**Rattus norvegicus LOC103692171 – Glucosidase 1**

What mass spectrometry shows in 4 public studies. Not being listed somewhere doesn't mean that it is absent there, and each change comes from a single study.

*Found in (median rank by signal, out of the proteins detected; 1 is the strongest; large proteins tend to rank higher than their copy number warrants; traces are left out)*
  neurointermediate lobe of pituitary; #1300 of 7000 (1 study)
  liver microtissues; #510 of 880 (1 study)
  Sertoli cells; #2000 of 4400 (1 study)
  spermatids; #2100 of 4200 (1 study)
  spermatocytes; #2300 of 4300 (1 study)

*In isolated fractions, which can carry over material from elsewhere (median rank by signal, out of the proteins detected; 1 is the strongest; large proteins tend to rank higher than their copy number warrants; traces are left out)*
  L6 myoblasts, membranes; #340 of 6200 (1 study)

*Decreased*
  3 days of differentiation vs undifferentiated myoblasts — membrane-enriched fraction of rat L6 myoblast cell line differentiated into myotubes — 1.4x (n=3)
  7-day myotubes vs undifferentiated myoblasts — membrane-enriched fraction of rat L6 myoblast cell line differentiated into myotubes — 1.6x (n=3)